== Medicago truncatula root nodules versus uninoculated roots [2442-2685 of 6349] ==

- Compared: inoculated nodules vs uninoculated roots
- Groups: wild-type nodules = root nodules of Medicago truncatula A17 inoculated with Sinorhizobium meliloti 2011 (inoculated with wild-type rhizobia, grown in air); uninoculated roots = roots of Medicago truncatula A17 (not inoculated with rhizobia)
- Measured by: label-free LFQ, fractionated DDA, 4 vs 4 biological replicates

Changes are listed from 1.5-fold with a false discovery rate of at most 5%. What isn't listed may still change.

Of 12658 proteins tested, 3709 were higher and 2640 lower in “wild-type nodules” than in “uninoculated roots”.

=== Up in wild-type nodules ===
gene_or_accession,accession,protein_name,organism,factor,replicates_agreeing
25501574,A0A072TS32,Calmodulin-binding protein MPCBP protein,Medicago truncatula,4.7-fold,4/4
G7JGQ1,G7JGQ1,DNA-3-methyladenine glycosylase I,Medicago truncatula,4.7-fold,4/4
G7ID90,G7ID90,Putative nuclease S(1),Medicago truncatula,4.7-fold,4/4
11432626,G7JW26,Eukaryotic aspartyl protease family protein,Medicago truncatula,4.7-fold,4/4
11406575,G7LDC8,Pathogenesis-related thaumatin family protein,Medicago truncatula,4.6-fold,4/4
A0A072VDU0,A0A072VDU0,Peroxidase,Medicago truncatula,4.6-fold,4/4
MTR_6g072710,G7KIH2,Aldo/keto reductase family oxidoreductase,Medicago truncatula,4.6-fold,4/4
exsA,exsA,"MsbA-like saccharide exporting ABC transporter protein,consisting of ATP-binding and permease domains",Sinorhizobium meliloti,4.6-fold,4/4
25482554,A0A072VGA0,Microtubule-associated protein 70-1,Medicago truncatula,4.6-fold,4/4
MTR_5g025100,G7K2P2,Kinesin-like calmodulin-binding protein,Medicago truncatula,4.5-fold,4/4
11409259,G7J0P1,Putative hexosyltransferase,Medicago truncatula,4.5-fold,4/4
ID:35965713,ID:35965713,Putative transcription regulator,Sinorhizobium meliloti,4.5-fold,4/4
A0A072UMH1,A0A072UMH1,Cellulose synthase-like protein D3,Medicago truncatula,4.5-fold,4/4
11440541,G7LA76,Chitinase (Class Ib) / Hevein,Medicago truncatula,4.5-fold,4/4
11421947,B7FN21,Putative endosulphine,Medicago truncatula,4.5-fold,3/3
25480791,A0A072TGU4,DUF4057 family protein,Medicago truncatula,4.5-fold,4/4
11415810,Q2HV71,Protease-associated PA,Medicago truncatula,4.5-fold,4/4
25492383,A0A072ULM8,Carboxypeptidase,Medicago truncatula,4.5-fold,4/4
MTR_8g080380,A0A072TSU0,Microsomal signal peptidase 12 kDa protein,Medicago truncatula,4.4-fold,4/4
11426534,G7L6L4,Brassinosteroid insensitive 1-associated receptor kinase,Medicago truncatula,4.4-fold,4/4
25492484,I3SX98,Pathogenesis-related thaumatin family protein,Medicago truncatula,4.4-fold,4/4
11421672,G7J8X9,CTC-interacting domain protein,Medicago truncatula,4.4-fold,4/4
11424137,G7IU06,Peroxidase,Medicago truncatula,4.4-fold,4/4
25487731,A8IK57,"Putative small GTPase superfamily, P-loop containing nucleoside triphosphate hydrolase",Medicago truncatula,4.4-fold,4/4
ID:35968358,ID:35968358,Putative sensor histidine kinase transmembrane protein,Sinorhizobium meliloti,4.4-fold,4/4
25481001,A0A072TR10,Nuclear transcription factor Y protein,Medicago truncatula,4.4-fold,4/4
G7KDD0,G7KDD0,LRR receptor-like kinase,Medicago truncatula,4.3-fold,4/4
A0A072VPE6,A0A072VPE6,2OG-Fe(II) oxygenase family oxidoreductase,Medicago truncatula,4.3-fold,4/4
25487729,G7ZUL4,"Putative small GTPase superfamily, P-loop containing nucleoside triphosphate hydrolase",Medicago truncatula,4.3-fold,4/4
A2Q336,A2Q336,"Peptidase S1 and S6, chymotrypsin/Hap",Medicago truncatula,4.3-fold,4/4
25500932,A0A072TZG2,Potassium efflux antiporter,Medicago truncatula,4.3-fold,4/4
11437256,Q2HRU6,Xyloglucan endotransglucosylase/hydrolase,Medicago truncatula,4.3-fold,2/2
G7JZ34,G7JZ34,Ureide permease-like protein,Medicago truncatula,4.3-fold,4/4
ID:35967820,ID:35967820,putative dehydrogenase,Sinorhizobium meliloti,4.2-fold,4/4
11418898,G7LFX8,CASP-like protein,Medicago truncatula,4.2-fold,4/4
G7I545,G7I545,BZIP transcription factor,Medicago truncatula,4.2-fold,4/4
MTR_2g018350,G7ILW7,ABC transporter B family protein,Medicago truncatula,4.2-fold,4/4
A0A072UR38,A0A072UR38,UPF0451 C17orf61-like protein,Medicago truncatula,4.2-fold,4/4
MTR_1g073320,G7I3U3,Putative Gnk2-like domain-containing protein,Medicago truncatula,4.1-fold,4/4
ID:35937300,ID:35937300,Acyl-CoA dehydrogenase,Sinorhizobium meliloti,4.1-fold,4/4
G7KMU9,G7KMU9,Kunitz type trypsin inhibitor / Alpha-fucosidase,Medicago truncatula,4.1-fold,4/4
G7J924,G7J924,Peroxidase,Medicago truncatula,4.1-fold,4/4
G7ISJ8,G7ISJ8,Beta-amylase,Medicago truncatula,4.1-fold,4/4
MTR_4g007095,B7FMY4,Phosphatidyl-N-methylethanolamine N-methyltransferase,Medicago truncatula,4-fold,4/4
25501722,A0A072TTP2,Lipoxygenase,Medicago truncatula,4-fold,4/4
25502802,A0A072TSL8,Peptide/nitrate transporter plant,Medicago truncatula,4-fold,4/4
25483712,A0A072VJZ3,"Transmembrane protein, putative",Medicago truncatula,4-fold,4/4
A0A072TSS7,A0A072TSS7,Phototropic-responsive NPH3 family protein,Medicago truncatula,4-fold,4/4
11441712,G7IT34,Acid phosphatase/vanadium-dependent haloperoxidase,Medicago truncatula,4-fold,2/2
25482115,A0A072VDK2,Outer envelope pore protein 24,Medicago truncatula,4-fold,4/4
25489587,A0A072VA87,L-ascorbate oxidase,Medicago truncatula,3.9-fold,4/4
25482479,I3T3M3,WAT1-related protein,Medicago truncatula,3.9-fold,4/4
G7J0H6,G7J0H6,Transcription factor,Medicago truncatula,3.9-fold,3/3
A0A072UPN1,A0A072UPN1,Triose phosphate/phosphate translocator,Medicago truncatula,3.9-fold,4/4
NR2,E7ELN7,Nitrate reductase,Medicago truncatula,3.9-fold,4/4
11428726,G7L1G0,Phospholipase D alpha 1,Medicago truncatula,3.9-fold,4/4
25490207,A0A072VDC5,Glucose-1-phosphate adenylyltransferase,Medicago truncatula,3.8-fold,4/4
MTR_2g044580,G7IIR7,DnaJ heat shock family protein,Medicago truncatula,3.8-fold,4/4
25493477,A0A072UR07,Chromosome-associated kinesin KIF4A-like protein,Medicago truncatula,3.8-fold,4/4
25492799,A0A072UL89,1-phosphatidylinositol phosphodiesterase-like protein,Medicago truncatula,3.8-fold,4/4
11423572,A2Q3U2,Emp24/gp25L/p24,Medicago truncatula,3.8-fold,4/4
25479953,A0A072TU53,DUF642 family protein,Medicago truncatula,3.8-fold,4/4
25482436,A0A072VEP6,Uncharacterized protein,Medicago truncatula,3.8-fold,3/3
11425464,A7UQU9,Homeodomain-like,Medicago truncatula,3.7-fold,4/4
11444870,G7LB62,LA-related protein 6 LA RNA-binding domain protein,Medicago truncatula,3.7-fold,4/4
25493249,A0A072UQ36,Eukaryotic translation initiation factor-like protein,Medicago truncatula,3.7-fold,4/4
11430124,G7KBP8,Pyridoxal kinase,Medicago truncatula,3.7-fold,4/4
25492050,A0A072UJH4,Xyloglucan endotransglucosylase/hydrolase,Medicago truncatula,3.7-fold,4/4
25482932,G7ZZP2,3-ketoacyl-CoA synthase,Medicago truncatula,3.7-fold,4/4
25481940,A0A072VDL5,Class II knotted-like homeobox protein,Medicago truncatula,3.7-fold,4/4
cobN,cobN,putative Aerobic cobaltochelatase CobN subunit,Sinorhizobium meliloti,3.7-fold,4/4
A0A072TSJ2,A0A072TSJ2,Alpha amylase domain protein,Medicago truncatula,3.7-fold,4/4
ZIP7,Q6VM15,Metal transport protein,Medicago truncatula,3.6-fold,4/4
25487999,G7ZYX3,Cytochrome P450 family Ent-kaurenoic acid oxidase,Medicago truncatula,3.6-fold,4/4
25489102,A0A072UX64,Serine acetyltransferase,Medicago truncatula,3.6-fold,4/4
25480860,A0A072TFH9,Cornichon family protein,Medicago truncatula,3.6-fold,4/4
B7FGF1,B7FGF1,Ribosomal protein L37,Medicago truncatula,3.6-fold,4/4
25492353,A0A072UVR4,Eukaryotic translation initiation factor 2c,Medicago truncatula,3.6-fold,4/4
A0A072USU0,A0A072USU0,Hydroxyproline-rich glycoprotein family protein,Medicago truncatula,3.6-fold,4/4
G7J6K5,G7J6K5,"Glucan endo-1,3-beta-glucosidase-like protein",Medicago truncatula,3.6-fold,4/4
A0A072TXK4,A0A072TXK4,Inositol hexakisphosphate and diphosphoinositol-pentakisphosphate kinase,Medicago truncatula,3.6-fold,4/4
actP2,actP2,Cu2+-exporting ATPase,Sinorhizobium meliloti,3.6-fold,4/4

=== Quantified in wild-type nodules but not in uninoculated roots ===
gene_or_accession,protein_name,matched_species,replicates_detected
ID:35973280,hypothetical protein,Sinorhizobium meliloti,4/4
ID:35965747,Putative oxygen-independent coproporphyrinogen III oxidase,Sinorhizobium meliloti,4/4
ID:35973340,Putative amino-acid transport system permease ABC transporter,Sinorhizobium meliloti,4/4
ID:35936501,Putative L-fucose mutarotase,Sinorhizobium meliloti,4/4
ID:35968493,Putative N-carbamyl-L-amino acid amidohydrolase,Sinorhizobium meliloti,4/4
pmi,Mannose-6-phosphate isomerase,Sinorhizobium meliloti,4/4
ID:35968468,Sensor histidine kinase,Sinorhizobium meliloti,4/4
pbp,Putative penicillin-binding protein,Sinorhizobium meliloti,4/4
thiQ,Thiamine transport ATP-binding protein,Sinorhizobium meliloti,4/4
cysI,Putative sulfite reductase,Sinorhizobium meliloti,4/4
gcp,putative O-sialoglycoprotein endopeptidase,Sinorhizobium meliloti,4/4
fixM,FixM flavoprotein oxidoreductase,Sinorhizobium meliloti,4/4
gpsA,putative glycerol-3-phosphate dehydrogenase,Sinorhizobium meliloti,4/4
ID:35968476,Hydrolase phosphatase,Sinorhizobium meliloti,4/4
ID:35968324,Hypothetical protein,Sinorhizobium meliloti,4/4
ID:35968917,hypothetical protein,Sinorhizobium meliloti,4/4
ID:35965302,Hypothetical protein,Sinorhizobium meliloti,4/4
CHIT5B,Class V chitinase CHIT5b,Medicago truncatula,4/4
ID:35968693,hypothetical protein,Sinorhizobium meliloti,4/4
rkpR,Polysaccharide export inner-membrane protein,Sinorhizobium meliloti,4/4
ID:35935891,"Putative acetyltransferase,cysElacA/lpxA/nodL family protein",Sinorhizobium meliloti,4/4
ID:35936443,hypothetical protein,Sinorhizobium meliloti,4/4
ID:35916149,D-aminopeptidase,Sinorhizobium meliloti,4/4
aatB,Aspartate aminotransferase B,Sinorhizobium meliloti,4/4
ID:35966718,hypothetical protein,Sinorhizobium meliloti,4/4
ID:35968496,"Putative uracil and uridine ABC transporter,ATP-binding component",Sinorhizobium meliloti,4/4
11409729,Peptide/nitrate transporter,Medicago truncatula,4/4
11437558,15-cis-zeta-carotene isomerase,Medicago truncatula,4/4
ID:35938208,"Putative organic acid ABC transporter,periplasmic solute-binding protein",Sinorhizobium meliloti,4/4
ID:35967607,hypothetical protein,Sinorhizobium meliloti,4/4
oppA,"ABC transporter of tetrapeptides and some tripeptides,periplasmic solute-binding protein",Sinorhizobium meliloti,4/4
ID:35968908,Hypothetical protein,Sinorhizobium meliloti,4/4
ID:35969181,Putative carbon monoxide dehydrogenase medium subunit transmembrane protein,Sinorhizobium meliloti,4/4
ung,putative uracil-DNA glycosylase,Sinorhizobium meliloti,4/4
mnmG,putative tRNA uridine 5-carboxymethylaminomethyl modification enzyme,Sinorhizobium meliloti,4/4
ID:35934860,Putative cytochrome c,Sinorhizobium meliloti,4/4
fabF,putative 3-oxoacyl-acyl-carrier-protein synthase II,Sinorhizobium meliloti,4/4
ID:35969216,"Putative glycerol-3-phosphate and glycerol ABC transporter,ATP-binding component",Sinorhizobium meliloti,4/4
ID:35967707,putative ABC transporter,Sinorhizobium meliloti,4/4
ID:35936607,Putative glutaryl-CoA dehydrogenase,Sinorhizobium meliloti,4/4
ID:35973074,hypothetical protein,Sinorhizobium meliloti,4/4
deoB,putative phosphopentomutase,Sinorhizobium meliloti,4/4
MTR_8g010310,Gamma-thionin family protein,Medicago truncatula,4/4
tam,putative trans-aconitate methyltransferase,Sinorhizobium meliloti,4/4
metC,putative cystathionine beta-lyase,Sinorhizobium meliloti,4/4
ID:35967105,Putative transcription regulator,Sinorhizobium meliloti,4/4
ID:35968193,hypothetical protein,Sinorhizobium meliloti,4/4
pdxA2,"4-hydroxythreonine-4-phosphate dehydrogenase 2,4-(phosphohydroxy)-L-threonine dehydrogenase 2,pyridoxal phosphate biosynthetic protein PdxA",Sinorhizobium meliloti,4/4
hemK1,Putative methyltransferase,Sinorhizobium meliloti,4/4
iatP,"Putative myo-inositol ABC transporter,permease component",Sinorhizobium meliloti,4/4
rluB,Putative ribosomal large subunit pseudouridine synthase B,Sinorhizobium meliloti,4/4
ID:35935062,Putative D-amino acid dehydrogenase,Sinorhizobium meliloti,4/4
25501013,EF hand calcium-binding family protein,Medicago truncatula,4/4
ehuB,"ABC transporter,periplasmic ectoine/hydroxyectoine binding protein",Sinorhizobium meliloti,4/4
atpI,"Putative F0F1 ATP synthase,subunit I transmembrane protein",Sinorhizobium meliloti,4/4
11416326,DUF1336 family protein,Medicago truncatula,4/4
ID:35966314,hypothetical protein,Sinorhizobium meliloti,4/4
ID:35968542,Putative spermidine/putrescine transport system permease ABC transporter,Sinorhizobium meliloti,4/4
ID:35973408,"Putative dextrin ABC transporter, periplasmic solute-binding component",Sinorhizobium meliloti,4/4
ID:35968124,hypothetical protein,Sinorhizobium meliloti,4/4
kduD,2-deoxy-D-gluconate 3-dehydrogenase,Sinorhizobium meliloti,4/4
ID:35967596,Putative monooxygenase,Sinorhizobium meliloti,4/4
ID:35934620,putative Na+/aminoacid symporter,Sinorhizobium meliloti,4/4
tpiA,Triosephosphate isomerase,Sinorhizobium meliloti,4/4
ID:35965512,putative oxidoreductase,Sinorhizobium meliloti,4/4
ID:35935501,3-oxoacyl-[acyl-carrier-protein] reductase,Sinorhizobium meliloti,4/4
ID:35968448,Putative dipeptidase,Sinorhizobium meliloti,4/4
ID:35965861,putative transmembrane protein,Sinorhizobium meliloti,4/4
ID:35966386,putative transmembrane signal peptide protein,Sinorhizobium meliloti,4/4
ID:35967914,Hypothetical protein,Sinorhizobium meliloti,4/4
gntB,"TRAP-type large permease component,required for growth on gluconate",Sinorhizobium meliloti,4/4
pstB,putative phosphate import ATP-binding ABC transporter,Sinorhizobium meliloti,4/4
ID:35968519,D-isomer specific 2-hydroxyacid dehydrogenase family protein,Sinorhizobium meliloti,4/4
ID:35967488,Hypothetical protein,Sinorhizobium meliloti,4/4
phoR,putative phosphate regulon sensor histidine kinase transmembrane protein,Sinorhizobium meliloti,4/4
pit2,putative phosphate permease,Sinorhizobium meliloti,4/4
prbB,"PrbB ABC transporter permease,mediates the uptake of proline betaine at both high and low osmolarities",Sinorhizobium meliloti,4/4
eutD,"putative Xaa-Pro dipeptidase,involved in ectoine utilization",Sinorhizobium meliloti,4/4
ID:35967480,Putative ABC transporter ATP-binding protein,Sinorhizobium meliloti,4/4
G7KD66,Ubiquitin carboxyl-terminal hydrolase,Medicago truncatula,4/4
ID:35917508,"ABC transporter,periplasmic solute-binding protein",Sinorhizobium meliloti,4/4

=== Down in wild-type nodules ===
gene_or_accession,protein_id,protein_name,factor,replicates_agreeing
11428585,G7LCK4,Glycosyltransferase,2.9-fold,4/4
11418773,G7JKZ4,Arogenate dehydratase,2.9-fold,4/4
A0A072TKM2,A0A072TKM2,Glycosyltransferase,2.9-fold,4/4
25490008,A0A072V240,"Endo-1,4-beta-xylanase A-like protein",2.9-fold,4/4
11421980,G7IPT4,Lectin receptor kinase,2.9-fold,3/3
25489885,A0A072V1D5,Patellin-3 protein,2.9-fold,4/4
11437664,G7IG60,Receptor-like kinase,2.9-fold,3/3
11439998,G7KNZ9,Putative transcription factor C2H2 family,2.9-fold,3/3
25488616,A0A072V4B8,Cytochrome P450 family 82 protein,2.9-fold,4/4
11418557,G7J1G6,NB-ARC domain disease resistance protein,2.9-fold,3/3
25479422,A0A072TVW5,Membrane-bound O-acyltransferase family MBOAT protein,2.9-fold,4/4
MTR_8g040490,G7LHK6,Sulfotransferase,2.9-fold,4/4
25490663,A0A072V6I0,HVA22-like protein,2.9-fold,4/4
25494434,A0A072ULU0,Putative (S)-norcoclaurine synthase,2.9-fold,4/4
A0A072UWH8,A0A072UWH8,Disease resistance protein (CC-NBS-LRR class) family protein,2.9-fold,2/2
G7I9W3,G7I9W3,Fructan exohydrolase,2.9-fold,4/4
A0A072V0J3,A0A072V0J3,Chalcone-flavonone isomerase family protein,2.9-fold,4/4
B7FIG9,B7FIG9,Putative ascorbate ferrireductase (Transmembrane),2.9-fold,4/4
11419981,G7L7C1,Dynamin 4C-like protein,2.9-fold,4/4
11412333,G7K6V9,Histone-lysine N-methyltransferase,2.9-fold,4/4
11416976,G7K5I7,Matrix metalloproteinase,2.9-fold,4/4
MTR_4g124050,G7JR16,Putative xenobiotic-transporting ATPase,2.9-fold,4/4
G7L4V2,G7L4V2,Nitrate transporter 1,2.9-fold,4/4
25500180,A0A072TWU1,NADP-dependent alkenal double bond reductase,2.9-fold,4/4
11424086,G7JYU3,"Putative amino acid transporter, transmembrane domain-containing protein",2.9-fold,4/4
MTR_3g024460,A0A072V4N2,NBS-LRR type disease resistance protein,2.9-fold,4/4
11445692,G7JGC6,Nodulin-like protein,2.9-fold,4/4
25492725,A0A072UX31,"NAD(P)H:quinone oxidoreductase, type IV protein",2.9-fold,4/4
11432519,G7II69,LURP-one-like protein,2.9-fold,4/4
25501144,A0A072TPY0,Pathogenesis-related protein bet V I family protein,2.9-fold,4/4
G7JAR7,G7JAR7,Serine hydroxymethyltransferase,2.9-fold,4/4
11433912,G7J726,LRR receptor-like kinase family protein,2.9-fold,4/4
11406566,G7LAK9,Ankyrin repeat plant-like protein,2.9-fold,4/4
A0A072UYN9,A0A072UYN9,Tyrosine kinase family protein,2.8-fold,4/4
htn1,Q84N02,"Putative major facilitator, sugar transporter, major facilitator superfamily",2.8-fold,4/4
A0A072VFB5,A0A072VFB5,LRR receptor-like kinase family protein,2.8-fold,2/2
25480816,G7L495,Cytochrome P450 family 71 protein,2.8-fold,4/4
25493461,B7FHM1,Caffeoyl-CoA 3-O-methyltransferase,2.8-fold,4/4
11411505,G7J4Y0,Aldehyde dehydrogenase,2.8-fold,4/4
11405610,G7I7H4,GDSL-like lipase/acylhydrolase,2.8-fold,4/4
11422394,G7IYJ3,Plant invertase/pectin methylesterase inhibitor,2.8-fold,4/4
MTR_7g034395,A0A072TZA9,Putative 2-methylene-furan-3-one reductase,2.8-fold,4/4
MTR_3g014290,G7J0H7,Aspartic proteinase nepenthesin-like protein,2.8-fold,3/3
11443374,G7JF09,Plastocyanin-like domain protein,2.8-fold,4/4
G7IJ71,G7IJ71,Receptor-like kinase,2.8-fold,4/4
25488186,B7FH09,DREPP plasma membrane protein,2.8-fold,4/4
11430189,G7J5H7,CASP-like protein,2.8-fold,2/2
11407016,G7ICZ1,Putative transcription factor MYB family,2.8-fold,4/4
11405563,G7IXE9,Sulfotransferase,2.8-fold,4/4
11440752,G7JUC1,"Heavy metal transporting P-type ATPase, putative",2.8-fold,2/2
11407899,G7K6T1,Acyl-CoA-binding domain protein,2.8-fold,4/4
11417147,G7KLT7,Membrane-anchored ubiquitin-fold protein,2.8-fold,4/4
25485156,A0A072VQ85,LRR/extensin 2,2.8-fold,4/4
11406881,G7ITK1,Receptor-like serine/threonine-protein kinase,2.8-fold,4/4
25491636,A0A072UTA7,Pectinesterase,2.8-fold,4/4
11428919,A2Q5W9,Glycosyltransferase,2.8-fold,4/4
A0A072TL89,A0A072TL89,Putative small heat shock protein HSP20,2.8-fold,4/4
25495425,A0A072U6Y0,"Alpha-1,4-glucan-protein synthase",2.8-fold,4/4
11430668,G7L4X4,Glycosyltransferase,2.8-fold,4/4
11429351,G7K0Q0,Phenylalanine ammonia-lyase,2.8-fold,4/4
MTR_7g111780,G7KWH3,GDSL-like lipase/acylhydrolase,2.8-fold,4/4
A0A072VS52,A0A072VS52,Alpha/beta fold hydrolase,2.8-fold,4/4
11417687,Q2HSP6,General substrate transporter,2.8-fold,4/4
25486026,A0A072V4S0,GDSL-like lipase/acylhydrolase,2.8-fold,4/4
25489558,A0A072VA53,Myosin heavy chain kinase B-like protein,2.8-fold,3/3
A0A072UFI2,A0A072UFI2,"GDP-D-mannose-3,5-epimerase",2.8-fold,4/4
MTR_4g071900,G7JJW4,Kinesin-like protein,2.8-fold,3/3
MTR_8g032020,G7LBU1,NAD(P)-binding rossmann-fold protein,2.8-fold,4/4
11407067,G7K406,Putative polar-amino-acid-transporting ATPase,2.8-fold,3/3
25489717,A0A072V123,Chalcone and stilbene synthase family protein,2.8-fold,4/4
11437588,G7JLR1,Cytochrome b561 and DOMON domain-containing protein,2.8-fold,4/4
25493685,A0A072UQW2,31 kDa ribonucleoprotein,2.8-fold,4/4
A0A072VAE0,A0A072VAE0,Lipoxygenase,2.8-fold,4/4
G7J5H2,G7J5H2,Carbonic anhydrase,2.8-fold,4/4
11415386,G7IH34,Translation elongation factor EF-2 subunit,2.8-fold,4/4
A0A072UN92,A0A072UN92,Nodulin-like/MFS transporter,2.8-fold,4/4
25491722,A0A072UIE4,Peroxidase,2.8-fold,4/4
11419453,G7IBW6,S-acyltransferase,2.8-fold,4/4
25496609,B7FN38,Kunitz type trypsin inhibitor / Alpha-fucosidase,2.8-fold,3/3
MTR_3g062340,G7IV31,NB-ARC domain disease resistance protein,2.8-fold,4/4
11408667,G7KS94,Putative alcohol dehydrogenase,2.8-fold,4/4